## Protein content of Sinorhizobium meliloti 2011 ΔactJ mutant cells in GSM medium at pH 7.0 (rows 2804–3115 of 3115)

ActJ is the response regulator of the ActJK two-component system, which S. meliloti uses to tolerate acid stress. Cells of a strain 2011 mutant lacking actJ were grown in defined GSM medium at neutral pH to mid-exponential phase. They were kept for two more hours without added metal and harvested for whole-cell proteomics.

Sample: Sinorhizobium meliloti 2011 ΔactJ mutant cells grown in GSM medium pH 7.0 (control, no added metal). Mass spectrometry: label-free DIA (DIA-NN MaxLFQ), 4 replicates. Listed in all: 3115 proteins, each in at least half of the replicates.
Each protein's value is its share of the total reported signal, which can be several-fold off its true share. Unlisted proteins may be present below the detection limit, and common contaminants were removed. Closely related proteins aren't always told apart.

| Rank | Symbol | Description | Share (ppm) |
| --- | --- | --- | --- |
| 2804 | pqqD | PqqA binding protein | 7.2 |
| 2805 | rnpA | Ribonuclease P protein component | 7.1 |
| 2806 | olsB | L-ornithine N(alpha)-acyltransferase | 7.1 |
| 2807 | SM_b20668 | 3-hydroxyisobutyrate dehydrogenase | 7.1 |
| 2808 | SMa0036 | ABC transporter, ATP-binding protein | 7.1 |
| 2809 | SMc00830 | Hypothetical transmembrane protein | 7.1 |
| 2810 | lpxC | UDP-3-O-acyl-N-acetylglucosamine deacetylase | 7.1 |
| 2811 | SMa0950 | ABC transporter, periplasmic solute-binding protein | 7.1 |
| 2812 | pcaR | PcaR transcriptional activator | 7 |
| 2813 | ehuA OR SMb20427 | EhuA | 7 |
| 2814 | SM_b21016 | Autoinducer 2-binding protein LsrB | 7 |
| 2815 | SM_b21592 | Sugar uptake ABC transporter ATP-binding protein | 7 |
| 2816 | SM_b21545 | Two-component response regulator protein | 7 |
| 2817 | SMa1124 | Membrane protein | 7 |
| 2818 | cheW3 | Chemotaxis protein | 7 |
| 2819 | cls | Phospholipase D | 7 |
| 2820 | SMc02866 | Transcriptional regulator | 6.9 |
| 2821 | SM_b21158 | Transcriptional regulator, probably of sugar phosphate metabolism protein | 6.9 |
| 2822 | SM_b21057 | PIG-L family deacetylase | 6.9 |
| 2823 | SMc02054 | Conserved hypothetical transmembrane protein | 6.9 |
| 2824 | RA1061 | NAD(P)H dehydrogenase (quinone) 3 | 6.9 |
| 2825 | lipB | Octanoyltransferase | 6.9 |
| 2826 | atpI | F0F1 ATP synthase, subunit I transmembrane protein | 6.9 |
| 2827 | SM_b20349 | ABC transporter, periplasmic solute-binding protein | 6.9 |
| 2828 | SMc01457 | Probable acriflavine resistance protein | 6.9 |
| 2829 | SM_b21512 | GNAT family N-acetyltransferase | 6.9 |
| 2830 | exsA | MsbA-like saccharide exporting ABC transporter protein, consisting of ATP-binding and permease domains | 6.9 |
| 2831 | SMc02848 | SH3b domain-containing protein | 6.8 |
| 2832 | SM_b20687 | Probable O-linked GlcNAc transferase | 6.8 |
| 2833 | SM_b21492 | DUF922 domain-containing protein | 6.8 |
| 2834 | SMc01502 | Hydrolase phosphatase | 6.8 |
| 2835 | RA0666 | Uncharacterized protein RA0666 | 6.8 |
| 2836 | SM_b20468 | Sensory transduction DNA-binding response regulator protein | 6.7 |
| 2837 | SMa1625 | Transcriptional regulator, LysR family | 6.7 |
| 2838 | SMa0093 | Probable branched-chain-amino-acid aminotransferase | 6.7 |
| 2839 | actS | histidine kinase | 6.7 |
| 2840 | nadD | Probable nicotinate-nucleotide adenylyltransferase | 6.7 |
| 2841 | SMc02335 | Carbohydrate kinase | 6.7 |
| 2842 | SMc02116 | Salicylate hydroxylase | 6.7 |
| 2843 | SMc01597 | Amino-acid permease | 6.7 |
| 2844 | SMa0937 | Mechanosensitive ion channel family protein | 6.7 |
| 2845 | SMc04166 | Bacteriocin-protection protein | 6.7 |
| 2846 | SM_b20024 | Pseudouridine synthase | 6.6 |
| 2847 | ftsI | Probable peptidoglycan synthetase FtsI | 6.6 |
| 2848 | SMc01790 | Glycosyltransferase | 6.6 |
| 2849 | cobD | Cobalamin biosynthesis protein CobD | 6.6 |
| 2850 | SMc00260 | Oxidoreductase | 6.5 |
| 2851 | SM_b21560 | histidine kinase | 6.5 |
| 2852 | phaE2 | Probable Na(+)/H(+)-antiporter | 6.5 |
| 2853 | SMc02491 | ATPase AAA-type core domain-containing protein | 6.5 |
| 2854 | SMc02379 | Probable glycine betaine ABC transporter, permease | 6.5 |
| 2855 | cpaD1 | Pilus assembly protein cpaD | 6.5 |
| 2856 | SM_b20475 | PhnB-like domain-containing protein | 6.4 |
| 2857 | SM_b20114 | Ribonuclease activity regulator RraA | 6.4 |
| 2858 | SMc02910 | Probable MFS permease | 6.4 |
| 2859 | eccH2 | Enoyl-CoA hydratase protein | 6.3 |
| 2860 | ecnA | Entericidin A | 6.3 |
| 2861 | R03107 | L-proline cis-4-hydroxylase | 6.3 |
| 2862 | SMa2243 | Three-Cys-motif partner protein TcmP | 6.3 |
| 2863 | SM_b21280 | Phosphoribosyltransferase domain-containing protein | 6.3 |
| 2864 | SMa0791 | Amino acid synthesis family protein | 6.3 |
| 2865 | SMc02553 | Abasic site processing protein | 6.2 |
| 2866 | SMc00481 | Hypothetical transmembrane protein | 6.2 |
| 2867 | SMc02381 | HTH hxlR-type domain-containing protein | 6.2 |
| 2868 | SM_b21521 | Hypothetical exported protein, glycine-rich | 6.1 |
| 2869 | SM_b20702 | Regulatory protein, possibly two-component response regulator | 6.1 |
| 2870 | SMc03815 | ATP binding ABC transporter | 6.1 |
| 2871 | SMc02477 | HTH cro/C1-type domain-containing protein | 6.1 |
| 2872 | SM_b21291 | Transcriptional regulator, lysR family protein | 6.1 |
| 2873 | SMc02589 | ABC transporter substrate-binding protein | 6.1 |
| 2874 | SM_b20445 | Zinc-binding deydrogenase | 6.1 |
| 2875 | gpmB | Probable phosphoglycerate mutase | 6.1 |
| 2876 | SMa0136 | AI-2E family transporter | 6 |
| 2877 | SMa0083 | ABC transporter, ATP-binding protein | 6 |
| 2878 | SMa1872 | Threonine dehydratase | 6 |
| 2879 | SMa2231 | PIN domain-containing protein | 6 |
| 2880 | SM_b20536 | DUF2264 domain-containing protein | 5.9 |
| 2881 | SM_b20604 | ABC transporter, permease | 5.9 |
| 2882 | nifS | Cysteine desulfurase | 5.9 |
| 2883 | SMc03057 | Conserved hypothetical transmembrane protein | 5.9 |
| 2884 | SMc02334 | Carbohydrate kinase | 5.9 |
| 2885 | SMc01664 | Transcriptional regulator | 5.9 |
| 2886 | SM_b21373 | Probable tagatose 6-phosphate kinase | 5.8 |
| 2887 | SM_b21253 | Polysaccharide deacetylase | 5.8 |
| 2888 | cheW | Chemotaxis protein CheW | 5.8 |
| 2889 | SMa0374 | Dioxygenase/lyase | 5.8 |
| 2890 | SMc00243 | Transport system permease ABC transporter | 5.7 |
| 2891 | SMa1776 | Alpha/beta hydrolase | 5.7 |
| 2892 | ccmH | Cytochrome c-type biogenesis protein CcmH | 5.7 |
| 2893 | SM_b21525 | Aspartate transaminase | 5.7 |
| 2894 | ispH | 4-hydroxy-3-methylbut-2-enyl diphosphate reductase | 5.6 |
| 2895 | cobE | Probable cobalamin biosynthesis protein | 5.6 |
| 2896 | pgiA1 | Putative glucose-6-phosphate isomerase 1 | 5.6 |
| 2897 | SM_b20573 | FMN reductase | 5.5 |
| 2898 | SM_b20162 | Probable transcriptional regulator | 5.5 |
| 2899 | argH2 | Argininosuccinate lyase 2 | 5.5 |
| 2900 | SM_b21634 | ADP-dependent short-chain-acyl-CoA hydrolase | 5.5 |
| 2901 | SM_b20379 | Adenosylmethionine-8-amino-7-oxononanoatetransami nase | 5.5 |
| 2902 | nosF | NosF ATPase | 5.5 |
| 2903 | SMc02184 | HTH-type transcriptional regulator | 5.5 |
| 2904 | SM_b20537 | Probable transcriptional regulator | 5.4 |
| 2905 | SM_b20994 | Rrf2 family transcriptional regulator | 5.4 |
| 2906 | SM_b20371 | Ribose-5-phosphate isomerase | 5.4 |
| 2907 | SM_b20992 | FAD-dependent urate hydroxylase HpyO/Asp monooxygenase CreE-like FAD/NAD(P)-binding domain-containing protein | 5.4 |
| 2908 | tilS | tRNA(Ile)-lysidine synthase | 5.4 |
| 2909 | SM_b20269 | Uncharacterized protein | 5.4 |
| 2910 | SM_b21201 | C4-dicarboxylate transport sensor protein | 5.4 |
| 2911 | SMc01557 | Hypothetical signal peptide protein | 5.4 |
| 2912 | SMc01933 | Ribbon-helix-helix protein CopG domain-containing protein | 5.3 |
| 2913 | SMc00829 | Probable transcriptional regulator | 5.2 |
| 2914 | SMc03236 | Glutamine amidotransferase | 5.2 |
| 2915 | SM_b21372 | Transcriptional regulator, LacI family protein | 5.2 |
| 2916 | SM_b20609 | histidine kinase | 5.2 |
| 2917 | SMa1037 | TolC family protein | 5.1 |
| 2918 | SMc01559 | YjbQ family protein | 5.1 |
| 2919 | SM_b21115 | Response regulator protein | 5.1 |
| 2920 | SM_b22018 | Plasmid stabilization protein | 5.1 |
| 2921 | SM_b20173 | Methanol dehydrogenase protein, large subunit | 5.1 |
| 2922 | xdhA2 | Xanthine dehydrogenase | 5.1 |
| 2923 | SMc03836 | Arylesterase | 5 |
| 2924 | SMc00929 | Probable transcriptional regulator | 5 |
| 2925 | atpB | ATP synthase subunit a | 5 |
| 2926 | SMc03176 | Metallo-beta-lactamase domain-containing protein | 5 |
| 2927 | SMa1632 | Transcriptional regulator, LysR family | 4.9 |
| 2928 | SMc01039 | CinA C-terminal domain-containing protein | 4.9 |
| 2929 | recF | DNA replication and repair protein RecF | 4.9 |
| 2930 | SMc01975 | Transcription regulator GntR family | 4.8 |
| 2931 | mtnA | Methylthioribose-1-phosphate isomerase | 4.8 |
| 2932 | SMc02287 | Resolvase, N-terminal domain | 4.8 |
| 2933 | SMc02394 | HTH cro/C1-type domain-containing protein | 4.8 |
| 2934 | SM_b21180 | Transcriptional regulator, LysR family protein | 4.7 |
| 2935 | cobP | Bifunctional adenosylcobalamin biosynthesis protein | 4.7 |
| 2936 | SMc02160 | Probable permease | 4.7 |
| 2937 | SMa2207 | ABC transporter, ATP-binding protein | 4.7 |
| 2938 | nosL | NosL copper chaperone | 4.7 |
| 2939 | SMc02851 | Transcriptional regulator | 4.6 |
| 2940 | SMc02565 | AraR-like winged helix DNA-binding domain-containing protein | 4.6 |
| 2941 | SMc04360 | Aminoglycoside phosphotransferase domain-containing protein | 4.6 |
| 2942 | mrcB | Lectin-like protein BA14k | 4.6 |
| 2943 | SMc02880 | ROK family protein | 4.6 |
| 2944 | SMc03868 | N-acetyltransferase domain-containing protein | 4.6 |
| 2945 | ureD | Urease accessory protein UreD | 4.5 |
| 2946 | rbsA1 | Ribose import ATP-binding protein RbsA 1 | 4.5 |
| 2947 | SMa0498 | Transcriptional regulator, LysR family | 4.5 |
| 2948 | SMc00780 | Probable HTH-type transcriptional regulator, LysR family | 4.5 |
| 2949 | SMc00104 | Phosphatase | 4.5 |
| 2950 | SMa1060 | DUF1254 domain-containing protein | 4.4 |
| 2951 | SMc00649 | tRNA/rRNA methyltransferase | 4.4 |
| 2952 | ade2 | Adenine deaminase 2 | 4.4 |
| 2953 | flaF | Flagellin synthesis regulator | 4.4 |
| 2954 | SMc01907 | Hypothetical transmembrane protein | 4.4 |
| 2955 | SM_b21051 | UDP-glucose 6-dehydrogenase | 4.4 |
| 2956 | SMa2241 | Three-Cys-motif partner protein TcmP | 4.3 |
| 2957 | SMc01020 | Probable oxidoreductase | 4.3 |
| 2958 | SMc00763 | NAD(P)/FAD-dependent oxidoreductase | 4.3 |
| 2959 | glgX2 | Isoamylase | 4.3 |
| 2960 | SMa1835 | N-acetyltransferase domain-containing protein | 4.2 |
| 2961 | SMc02343 | Transport protein | 4.1 |
| 2962 | SMa1349 | Transcriptional regulator, GntR family | 4.1 |
| 2963 | phaAB | Probable K(+)/H(+) antiporter subunit A/B | 4.1 |
| 2964 | SMa0882 | Abasic site processing protein | 4.1 |
| 2965 | SMc04339 | Methylene-tetrahydrofolate reductase C-terminal domain-containing protein | 4.1 |
| 2966 | SM_b20870 | Transcriptional regulator, lysR family protein | 4.1 |
| 2967 | rkpH | 3-dehydrosphinganine reductase | 4.1 |
| 2968 | SMc01619 | Oxidoreductase | 4.1 |
| 2969 | arsH | NADPH-dependent FMN reductase ArsH | 4.1 |
| 2970 | SMc01798 | Calcineurin-like phosphoesterase domain-containing protein | 4.1 |
| 2971 | SMc02034 | Oxidoreductase | 4.1 |
| 2972 | SMc01989 | VOC domain-containing protein | 4 |
| 2973 | SMc01456 | DUF1772 domain-containing protein | 4 |
| 2974 | fixI | Nitrogen fixation protein FixI | 4 |
| 2975 | SM_b20106 | Transcriptional regulator protein | 4 |
| 2976 | SM_b22011 | Class I SAM-dependent methyltransferase | 4 |
| 2977 | SMc01093 | Esterase/lipase | 4 |
| 2978 | SMc04237 | Uncharacterized protein | 3.9 |
| 2979 | gstR | GstR-like transcriptional regulator protein | 3.9 |
| 2980 | hemA | 5-aminolevulinate synthase | 3.9 |
| 2981 | SM_b21235 | Methionyl-tRNA formyltransferase | 3.9 |
| 2982 | cya1 | Adenylate cyclase 1 | 3.8 |
| 2983 | exoH | Succinoglycan biosynthesis protein ExoH | 3.8 |
| 2984 | nrtB | Nitrate transporter, permease | 3.8 |
| 2985 | phaF2 | PhaF2 protein | 3.8 |
| 2986 | SM_b21159 | Short-chain dehydrogenase | 3.7 |
| 2987 | araG | Arabinose import ATP-binding protein AraG | 3.6 |
| 2988 | SM_b22007 | Acyl carrier protein | 3.6 |
| 2989 | SM_b20117 | Hypothetical sugar transferase protein | 3.6 |
| 2990 | SMc02561 | Protein tyrosine phosphatase | 3.6 |
| 2991 | ftsK2 | Cell division protein FtsK like protein | 3.5 |
| 2992 | SM_b20495 | Tetratricopeptide repeat protein | 3.5 |
| 2993 | SM_b20103 | Probable FAD-dependent oxidoreductase | 3.4 |
| 2994 | SMc02461 | Type II toxin-antitoxin system RelE/ParE family toxin | 3.4 |
| 2995 | SMa2353 | Oxidoreductase | 3.4 |
| 2996 | SM_b20835 | HEPN domain-containing protein | 3.4 |
| 2997 | SMc04432 | BrnA antitoxin family protein | 3.4 |
| 2998 | SMc00163 | Transcriptional regulator | 3.4 |
| 2999 | SMc04052 | Transcription regulator MarR family | 3.3 |
| 3000 | SM_b21257 | Hypothetical adenylate cyclase, truncated protein | 3.3 |
| 3001 | SMc00490 | Transcription regulator GntR family | 3.3 |
| 3002 | SMc01796 | BioF2-like acetyltransferase domain-containing protein | 3.3 |
| 3003 | zur | Ferric uptake regulation protein | 3.2 |
| 3004 | SM_b21471 | DUF982 domain-containing protein | 3.2 |
| 3005 | SM_b20688 | KANL3/Tex30 alpha/beta hydrolase-like domain-containing protein | 3.2 |
| 3006 | SMc01102 | DNA recombination protein RmuC homolog | 3.2 |
| 3007 | SM_b20181 | ABC transporter periplasmic solute-binding protein | 3.2 |
| 3008 | SMa0714 | ABC transporter, ATP-binding protein, carboxyl terminus | 3.2 |
| 3009 | SM_b20631 | Glycoside hydrolase family 127 protein | 3.2 |
| 3010 | SMc00865 | Glycosyl transferase | 3.2 |
| 3011 | SMa1612 | Transposase | 3.1 |
| 3012 | dppB2 | Dipeptide transport system permease ABC transporter | 3.1 |
| 3013 | SMa1207 | Transcriptional regulator, CAP/Crp family | 3.1 |
| 3014 | SM_b20366 | Transcriptional regulator protein | 3.1 |
| 3015 | SM_b20467 | Sensor kinase protein | 3.1 |
| 3016 | mcpE | Probable chemoreceptor McpE | 3 |
| 3017 | SMa0259 | BD-FAE-like domain-containing protein | 3 |
| 3018 | SMc01432 | Helicase HerA central domain-containing protein | 3 |
| 3019 | SM_b21350 | Transcriptional regulator, GntR family protein | 3 |
| 3020 | virB5 | VirB5 type IV secretion protein | 2.9 |
| 3021 | SMa2253 | PIN domain-containing protein | 2.9 |
| 3022 | exoO | Succinoglycan biosynthesis protein ExoO | 2.9 |
| 3023 | SM_b20378 | Succinate-semialdehyde dehydrogenase | 2.9 |
| 3024 | SMc02895 | Probable permease | 2.8 |
| 3025 | SM_b20866 | Metallo-beta-lactamase domain-containing protein | 2.8 |
| 3026 | SMc03102 | Carbon monoxide dehydrogenase large subunit transmembrane protein | 2.8 |
| 3027 | thiD | Hydroxymethylpyrimidine/phosphomethylpyrimidine kinase | 2.8 |
| 3028 | SMc01909 | Calcineurin-like phosphoesterase domain-containing protein | 2.8 |
| 3029 | nodP | Sulfate adenylyltransferase subunit 2 | 2.8 |
| 3030 | SMc04211 | Hypothetical transmembrane protein | 2.8 |
| 3031 | SMc02177 | FecR protein domain-containing protein | 2.8 |
| 3032 | SM_b20398 | Hydrolase | 2.8 |
| 3033 | SMc02314 | Serine kinase | 2.8 |
| 3034 | SMc02179 | Calcineurin-like phosphoesterase domain-containing protein | 2.7 |
| 3035 | macB | Macrolide export ATP-binding/permease protein MacB | 2.7 |
| 3036 | SMa2049 | HTH lacI-type domain-containing protein | 2.7 |
| 3037 | SMc01133 | Hypothetical transmembrane protein | 2.7 |
| 3038 | SMa1966 | Transcriptional regulator, LysR family | 2.7 |
| 3039 | SMa1711 | Arginase/agmatinase/formimionoglutamate hydrolase family protein | 2.6 |
| 3040 | SMc04170 | Two 2-component receiver domain-containing protein | 2.6 |
| 3041 | SMc02022 | Transcription regulator LacI family | 2.6 |
| 3042 | cheR | Chemotaxis protein methyltransferase | 2.5 |
| 3043 | RB0789 | 5-hydroxyisourate hydrolase 1 | 2.5 |
| 3044 | SMa1963 | O-Methyltransferase | 2.5 |
| 3045 | SMc00183 | NADPH-dependent FMN reductase-like domain-containing protein | 2.5 |
| 3046 | SMc00139 | Amino acid transport system permease | 2.5 |
| 3047 | SMc02882 | Transmembrane protein | 2.4 |
| 3048 | SM_b21128 | Conserved hypothetical membrane-anchored protein | 2.4 |
| 3049 | SMa1929 | Nucleoside kinase | 2.4 |
| 3050 | SM_b20648 | Oxidoreductase protein | 2.4 |
| 3051 | SMc00822 | Type II toxin-antitoxin system HigB family toxin | 2.4 |
| 3052 | SM_b20264 | Amino acid ABC transporter permease protein | 2.4 |
| 3053 | SMa0326 | Short chain alcohol dehydrogenase-related dehydrogenase | 2.4 |
| 3054 | SMc02313 | HicB-like antitoxin of toxin-antitoxin system domain-containing protein | 2.3 |
| 3055 | eutE | EutE | 2.3 |
| 3056 | SM_b20676 | DUF930 domain-containing protein | 2.3 |
| 3057 | SMc04393 | Dextrin ABC sugar transporter, ATP-binding component | 2.2 |
| 3058 | SMc02249 | histidine kinase | 2.2 |
| 3059 | rbcL | Ribulose bisphosphate carboxylaseoxygenase, large subunit protein | 2.2 |
| 3060 | ntrR1 | Ribonuclease VapC | 2.2 |
| 3061 | SMa2027 | Transcriptional regulator, LysR family | 2.1 |
| 3062 | SM_b21583 | Uncharacterized protein | 2.1 |
| 3063 | SM_b20021 | Transcriptional regulator protein | 2.1 |
| 3064 | SM_b20865 | NAD(P)-binding domain-containing protein | 2.1 |
| 3065 | SMc00886 | Methyltransferase | 2.1 |
| 3066 | SMc00821 | DUF1127 domain-containing protein | 2 |
| 3067 | SMa0687 | Signal peptide protein | 2 |
| 3068 | SMc00877 | Transcriptional regulator | 2 |
| 3069 | SMc01854 | Probable N-acetylmuramoyl-L-alanine amidase | 2 |
| 3070 | SM_b21421 | ABC transporter, periplasmic solute-binding protein | 2 |
| 3071 | SMa1076 | HTH cro/C1-type domain-containing protein | 2 |
| 3072 | SMc00735 | Probable glutamyl-tRNA synthetase | 2 |
| 3073 | SMa1501 | Vanillate O-demethylase oxygenase-like C-terminal catalytic domain-containing protein | 2 |
| 3074 | SMc00922 | Probable cytosine/uracil/thiamine/allantoin permease | 2 |
| 3075 | SM_b20860 | Probable non-heme chloroperoxidase | 1.9 |
| 3076 | SMc01962 | CN hydrolase domain-containing protein | 1.9 |
| 3077 | SMc04429 | TIGR02646 family protein | 1.9 |
| 3078 | flgC | Flagellar basal-body rod protein FlgC | 1.9 |
| 3079 | SMa0017 | Uncharacterized protein | 1.7 |
| 3080 | SMa0303 | Transcriptional regulator, LysR family | 1.7 |
| 3081 | SMc01107 | DUF1150 family protein | 1.7 |
| 3082 | cpaE1 | Response regulator | 1.6 |
| 3083 | SMa1515 | Uncharacterized protein | 1.5 |
| 3084 | deoR | Transcriptional regulator, deoR family protein | 1.5 |
| 3085 | eryB | Glycerol-3-phosphate dehydrogenase | 1.5 |
| 3086 | folK | 2-amino-4-hydroxy-6-hydroxymethyldihydropteridine pyrophosphokinase | 1.4 |
| 3087 | SMc00562 | Transcription regulator, MarR family | 1.4 |
| 3088 | ntrR2 | Ribonuclease VapC | 1.3 |
| 3089 | SMc01618 | Sugar kinase | 1.3 |
| 3090 | SMc01177 | PIN domain-containing protein | 1.2 |
| 3091 | uvrC | UvrABC system protein C | 1.2 |
| 3092 | SMa1387 | Transcriptional regulator, LysR family | 1.2 |
| 3093 | SM_b20662 | 3-oxoacyl-[acyl-carrier-protein] reductase | 1.2 |
| 3094 | phoD | Phosphate uptake ABC transporter periplasmic solute-binding protein | 1.2 |
| 3095 | SMc00949 | Hemimethylated DNA-binding domain-containing protein | 1.1 |
| 3096 | fliK | FliK hook length control protein | 1.1 |
| 3097 | SMa1134 | DUF305 domain-containing protein | 1.1 |
| 3098 | SMc00497 | Hypothetical tramsmembrane protein | 1 |
| 3099 | SMa2004 | Transcriptional regulator, ROK family | 1 |
| 3100 | SMc02281 | TolC family protein | 0.97 |
| 3101 | SMc04161 | Activator of Hsp90 ATPase homologue 1-like C-terminal domain-containing protein | 0.94 |
| 3102 | SMc00504 | Transcription regulator | 0.88 |
| 3103 | SM_b20847 | Probable transcriptional regulator | 0.86 |
| 3104 | SM_b20072 | ABC transporter, periplasmic solute-binding protein | 0.83 |
| 3105 | SMa1091 | SRPBCC family protein | 0.82 |
| 3106 | miaB | tRNA-2-methylthio-N(6)-dimethylallyladenosine synthase | 0.78 |
| 3107 | SM_b21596 | Xylose isomerase-like TIM barrel domain-containing protein | 0.7 |
| 3108 | thiO | Thiamine biosynthesis oxidoreductase protein | 0.6 |
| 3109 | SMc01910 | YhaN AAA domain-containing protein | 0.59 |
| 3110 | mexF1 | Efflux pump membrane transporter | 0.58 |
| 3111 | SM_b20288 | Hydrolase | 0.52 |
| 3112 | chaC | Gamma-glutamylcyclotransferase | 0.43 |
| 3113 | SM_b20494 | Transcriptional regulator protein | 0.35 |
| 3114 | SMa0557 | Transcriptional regulator, LysR family | 0.22 |
| 3115 | pcaF | 3-oxoadipyl-CoA thiolase | 0.21 |